Tb11.v5.0731 – 65 kDa invariant surface glycoprotein, putative in Trypanosoma brucei [Tb11.v5.0731.1-p1]

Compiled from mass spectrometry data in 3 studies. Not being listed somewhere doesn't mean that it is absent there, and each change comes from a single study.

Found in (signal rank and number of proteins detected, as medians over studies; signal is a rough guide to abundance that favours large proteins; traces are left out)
* bloodstream form [#400 of 3900 (1 study)]
* cultured cells [#1200 of 3000 (2 studies, 1100 to 1400)]

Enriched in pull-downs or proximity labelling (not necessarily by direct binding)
* streptavidin pull-downs from Trypanosoma brucei bloodstream forms; CARP3-BirA* proximity labelling vs control: 13x (n=3)